## Proteins secreted into the medium by reprogrammed mouse hepatocyte progenitor-like cells (rows 1–239 of 1677)

Hepatocytes from adult control mice (floxed Pkdcc, no Cre) were reprogrammed into progenitor-like cells. They were cultured in reduced-serum Opti-MEM containing a ROCK inhibitor, a TGF-β receptor inhibitor and a GSK3 inhibitor (Y/A/C). Proteins in the conditioned medium were precipitated with trichloroacetic acid and analysed. The cells spent their first few hours in medium with fetal bovine serum before the switch to Opti-MEM.

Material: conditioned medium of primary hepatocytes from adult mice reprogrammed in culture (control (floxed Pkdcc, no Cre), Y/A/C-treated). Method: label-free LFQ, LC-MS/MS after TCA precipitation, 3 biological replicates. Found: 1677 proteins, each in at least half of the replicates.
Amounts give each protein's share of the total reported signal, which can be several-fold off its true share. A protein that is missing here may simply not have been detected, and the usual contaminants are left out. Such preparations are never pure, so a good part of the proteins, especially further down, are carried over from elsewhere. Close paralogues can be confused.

gene	amount (%)	found in	known location
C3	12	3/3	secreted and cell surface
Fn1	11	3/3	secreted and extracellular space
Clu	8.3	3/3	secreted and nucleus
Cp	5.1	3/3	secreted
Apoe	4.4	3/3	secreted and extracellular space
C4b	3.8	3/3	secreted and cell surface
Ces1c	1.6	3/3	endoplasmic reticulum
Actg1	1.1	3/3	cytoplasm and cytoskeleton
Hspg2	1.1	3/3	secreted and extracellular space
Igfbp7	1.1	3/3	secreted
Agt	1.1	3/3	secreted
Spp1	1	3/3	secreted
Cfb	1	3/3	secreted and cell surface
Cfi	0.98	3/3	secreted and extracellular space
Lcn2	0.93	3/3	secreted and cytoplasmic granule lumen
Col12a1	0.92	3/3	secreted and extracellular space
Serping1	0.89	3/3	secreted
C1s1	0.88	3/3	secreted and cell surface
Mfge8	0.82	3/3	membrane and secreted
Tcn2	0.77	3/3	secreted
Habp2	0.67	3/3	secreted
Pxdn	0.66	3/3	secreted and extracellular space
Nucb1	0.63	3/3	Golgi and cytoplasm
Agrn	0.62	3/3	synapse and cell membrane
Sparc	0.6	3/3	secreted and extracellular space
Fbln2	0.57	3/3	secreted and extracellular space
Bmp1	0.53	3/3	Golgi and secreted
B2m	0.52	3/3	secreted
Cst3	0.51	3/3	secreted
Lgals3bp	0.5	3/3	secreted and extracellular space
Psap	0.48	3/3	secreted and lysosome
Qsox1	0.47	3/3	Golgi and secreted
Serpinf1	0.4	3/3	secreted and melanosome
Aebp1	0.37	3/3	secreted and cytoplasm
H2-Q4	0.37	3/3	
Cpn1	0.36	3/3	secreted and extracellular space
Spon2	0.36	3/3	secreted and extracellular space
App	0.35	3/3	cell membrane and membrane
Pla1a	0.33	3/3	secreted
Pcsk9	0.33	3/3	cytoplasm and secreted
Ctsd	0.32	3/3	lysosome and melanosome
Kng2	0.29	3/3	
Qpct	0.29	3/3	secreted
Gstm1	0.29	3/3	cytoplasm
Ctsb	0.29	3/3	lysosome and melanosome
Cdh6	0.28	3/3	cell membrane
Dsg2	0.26	3/3	cell membrane and cell junction
Pamr1	0.25	3/3	secreted
Gas6	0.24	3/3	secreted
Lama5	0.24	3/3	secreted and extracellular space
Cd5l	0.24	3/3	secreted and cytoplasm
Igfbp2	0.24	3/3	secreted
Pros1	0.23	3/3	secreted
Timp2	0.23	3/3	secreted
Prdx1	0.22	3/3	cytoplasm
Vim	0.22	3/3	cytoplasm and cytoskeleton
Afm	0.21	3/3	secreted
Ctsl	0.21	3/3	lysosome and apical cell membrane
Mst1	0.21	3/3	secreted
Lbp	0.21	3/3	secreted and cytoplasmic granule membrane
Ces1d	0.2	3/3	endoplasmic reticulum and cytoplasm
Flna	0.2	3/3	cytoplasm and cell cortex
Krt18	0.2	3/3	nucleus and cytoplasm
Clstn1	0.19	3/3	postsynaptic cell membrane and endoplasmic reticulum
Krt8	0.19	3/3	cytoplasm and nucleus
H2-K1	0.19	3/3	membrane
Ppia	0.18	3/3	cytoplasm and secreted
H2ac20/Hist2h2aa1	0.18	3/3	nucleus and chromosome
Myh9	0.18	3/3	cytoplasm and cytoskeleton
Col18a1	0.17	3/3	secreted and extracellular space
Actn4	0.16	3/3	nucleus and cytoplasm
Eef1a1	0.16	3/3	cytoplasm and nucleus
Hist1h2bp/H2bc12/H2bc4/…	0.16	3/3	nucleus and chromosome
Tgfb2	0.16	3/3	secreted and extracellular space
Ppib	0.16	3/3	endoplasmic reticulum and melanosome
Serpina3n	0.16	3/3	secreted
Gstp1/Gstp2	0.16	3/3	cytoplasm and mitochondrion
H3-3a/H3-5	0.16	3/3	nucleus and chromosome
Nid1	0.15	3/3	secreted and extracellular space
C1ra/C1rb	0.15	3/3	secreted and cell surface
Atp6ap2	0.15	3/3	endoplasmic reticulum and lysosome
Pdgfc	0.15	3/3	cytoplasm and cytosol
H4c1	0.14	3/3	nucleus and chromosome
Eno1	0.14	3/3	cytoplasm and cell membrane
Inhba	0.14	3/3	secreted
Lamc1	0.14	3/3	secreted and extracellular space
C2	0.13	3/3	secreted and cell surface
Cpe	0.13	3/3	cytoplasmic vesicle and secretory vesicle
Tkt	0.13	3/3	
Tubb4b	0.13	3/3	cytoplasm and cytoskeleton
Crp	0.13	3/3	secreted
Ccn2	0.12	3/3	secreted and extracellular space
Tuba1a/Tuba3a	0.11	3/3	cytoplasm and cytoskeleton
Flnb	0.11	3/3	cytoplasm and cell cortex
Col4a2	0.11	3/3	secreted and extracellular space
Lgals1	0.11	3/3	secreted and extracellular space
Pdia3	0.11	3/3	endoplasmic reticulum and melanosome
Msn	0.11	3/3	cell membrane and cytoplasm
Selenop	0.11	3/3	secreted
Tinagl1	0.11	3/3	secreted
Cfh	0.11	3/3	secreted
Ext2	0.1	3/3	Golgi and endoplasmic reticulum
Sfrp2	0.1	3/3	secreted
Atp6ap1	0.1	3/3	endoplasmic reticulum and cytoplasmic vesicle
Hspa5	0.1	3/3	endoplasmic reticulum and melanosome
Abhd14b	0.1	3/3	cytoplasm and nucleus
Hsp90ab1	0.099	3/3	cytoplasm and melanosome
Igfals	0.095	3/3	secreted and extracellular space
Hspa8	0.093	3/3	cytoplasm and melanosome
Cdh2	0.093	3/3	cell membrane and sarcolemma
Cd14	0.093	3/3	cell membrane and secreted
Reln	0.092	3/3	secreted and extracellular space
Lmna	0.091	3/3	nucleus and nucleoplasm
Nme2	0.091	3/3	cytoplasm and cell projection
Lamb2	0.091	3/3	secreted and extracellular space
Srrm2	0.09	3/3	nucleus
Hnrnpa0	0.088	3/3	nucleus
Pam	0.087	3/3	cytoplasmic vesicle and secretory vesicle membrane
Eef2	0.084	3/3	cytoplasm and nucleus
Mug1	0.084	3/3	secreted
Oaf	0.082	3/3	
Itm2b	0.082	3/3	Golgi and cell membrane
Hydin	0.082	2/3	cell projection and cilium
Abcc3	0.081	2/3	basolateral cell membrane and basal cell membrane
H2-L	0.078	3/3	membrane
Igfbp1	0.078	3/3	secreted
Sod1	0.078	3/3	cytoplasm and nucleus
Lyz2	0.078	3/3	secreted
Cltc	0.077	3/3	cytoplasmic vesicle membrane and membrane
Smoc1	0.076	3/3	secreted and extracellular space
Adamts1	0.076	3/3	secreted and extracellular space
Prelp	0.075	3/3	secreted and extracellular space
Vcp	0.074	3/3	cytoplasm and cytosol
Dag1	0.073	3/3	secreted and extracellular space
Col1a1	0.071	3/3	secreted and extracellular space
Plod1	0.071	3/3	rough endoplasmic reticulum membrane
Dync1h1	0.071	3/3	cytoplasm and cytoskeleton
P4hb	0.071	3/3	endoplasmic reticulum and melanosome
Mgat1	0.068	3/3	Golgi and cytoplasm
Prdx6	0.067	3/3	cytoplasm and lysosome
Sdf4	0.066	3/3	Golgi
Man1a1	0.066	3/3	Golgi
Rps27a/Ubb/Ubc	0.065	3/3	cytoplasm and nucleus
Glud1	0.064	3/3	mitochondrion and endoplasmic reticulum
Pebp1	0.064	3/3	cytoplasm
Ext1	0.063	3/3	Golgi and endoplasmic reticulum
Atp5f1b	0.063	3/3	mitochondrion
Pkm	0.062	3/3	cytoplasm and nucleus
Acta2/Actg2	0.062	3/3	cytoplasm and cytoskeleton
Fst	0.062	3/3	secreted and nucleus
Cd44	0.062	3/3	cell membrane and cell projection
Vcam1	0.061	3/3	cell membrane and secreted
Got2	0.06	3/3	mitochondrion and cell membrane
Gdf15	0.06	3/3	secreted
Fstl1	0.059	3/3	secreted
Ccn5	0.059	3/3	secreted
Sulf2	0.059	3/3	endoplasmic reticulum and Golgi
Col4a1	0.059	3/3	secreted and extracellular space
Myl6	0.059	3/3	
Ywhae	0.058	3/3	nucleus and cytoplasm
Pdcd6ip	0.058	3/3	cytoplasm and cytosol
Ggh	0.057	3/3	secreted and extracellular space
Pfn1	0.057	3/3	cytoplasm and cytoskeleton
Man2b1	0.057	3/3	lysosome
Igfbp3	0.057	3/3	secreted
Spon1	0.057	3/3	secreted and extracellular space
Ctsa	0.056	3/3	lysosome
Gapdh	0.055	3/3	cytoplasm and cytosol
Cdh1	0.054	3/3	cell junction and adherens junction
Actn1	0.053	3/3	cytoplasm and cytoskeleton
Tpm3-rs7	0.053	3/3	
Aplp2	0.052	3/3	cell membrane and nucleus
Aldoa	0.052	3/3	cytoplasm and myofibril
Mdh2	0.051	3/3	mitochondrion
Gpc4	0.051	3/3	cell membrane and secreted
Snx3	0.051	3/3	early endosome and cytoplasmic vesicle
Gsta3	0.05	3/3	cytoplasm
Rnase4	0.05	3/3	secreted
Lpl	0.049	3/3	cell membrane and secreted
Mup3	0.049	3/3	secreted
Ephb6	0.048	3/3	cell membrane and secreted
St6gal1	0.048	3/3	Golgi and secreted
Sptan1	0.048	3/3	cytoplasm and cytoskeleton
Ywhaz	0.046	3/3	cytoplasm and melanosome
Tagln2	0.046	3/3	
Akr1a1	0.045	3/3	cytoplasm and cytosol
Pgd	0.044	3/3	cytoplasm
Pgk1	0.044	3/3	cytoplasm and cytosol
Aldh1a1	0.044	3/3	cytoplasm and cytosol
Tpm4	0.044	3/3	cytoplasm and cytoskeleton
Pcolce	0.044	3/3	secreted
Hsp90aa1	0.043	3/3	nucleus and cytoplasm
Ganab	0.042	3/3	endoplasmic reticulum and Golgi
Cpt2	0.042	2/3	mitochondrion
Fat1	0.042	3/3	
Lrg1	0.042	3/3	
Psma3	0.041	3/3	cytoplasm and nucleus
Krt19	0.041	3/3	
Ltbp3	0.041	3/3	secreted and extracellular space
Ppic	0.041	3/3	cytoplasm
Gnptg	0.04	3/3	secreted and Golgi
Masp1	0.04	3/3	secreted
Npc2	0.04	3/3	secreted and endoplasmic reticulum
Ptprk	0.039	3/3	membrane
Pgam1	0.039	3/3	
Lamb1	0.038	3/3	secreted and extracellular space
Bche	0.038	3/3	secreted
Ctss	0.038	3/3	lysosome and secreted
Ftl1	0.038	3/3	cytoplasm and cytoplasmic vesicle
Calu	0.037	3/3	endoplasmic reticulum and Golgi
Hexb	0.037	3/3	lysosome and cytoplasmic vesicle
Gstt1	0.037	3/3	cytoplasm and nucleus
Mgat2	0.037	3/3	Golgi
Galns	0.037	3/3	lysosome
Cpb2	0.037	3/3	secreted
Tgm2	0.037	3/3	cytoplasm and cytosol
Efemp1	0.036	3/3	secreted and extracellular space
Gclc	0.036	3/3	
Adam10	0.036	3/3	cell membrane and Golgi
Fam3c	0.036	3/3	secreted and cytoplasmic vesicle
Serpinb6	0.036	3/3	cytoplasm
Esd	0.036	3/3	cytoplasm and cytoplasmic vesicle
Ldha	0.036	3/3	cytoplasm
Lrp1	0.036	3/3	cell membrane and membrane
Vasn	0.036	3/3	membrane
Cpq	0.035	3/3	endoplasmic reticulum and Golgi
Eef1g	0.035	3/3	
Uba1	0.035	3/3	cytoplasm and mitochondrion
Wdr1	0.034	3/3	cytoplasm and cytoskeleton
B4galnt1	0.034	3/3	Golgi
Thbs1	0.034	3/3	secreted and cell surface
B4galt1	0.034	3/3	Golgi and cell membrane
Dbi	0.034	3/3	endoplasmic reticulum and Golgi
Gpi	0.034	3/3	cytoplasm and secreted
Mup20	0.034	3/3	secreted
Serpine1	0.034	3/3	secreted
Cndp2	0.034	3/3	cytoplasm
Man2a1	0.033	3/3	Golgi
Cant1	0.033	3/3	endoplasmic reticulum and Golgi

Classic liver-secreted proteins dominate the list, including complement C3, C4 and factor B, clusterin, ceruloplasmin, apolipoprotein E and angiotensinogen. Next to them are extracellular-matrix components such as fibronectin, perlecan, collagen XII, SPARC and agrin. Some intracellular proteins such as actin and cathepsins are also present and may come from cell turnover or lysis rather than secretion.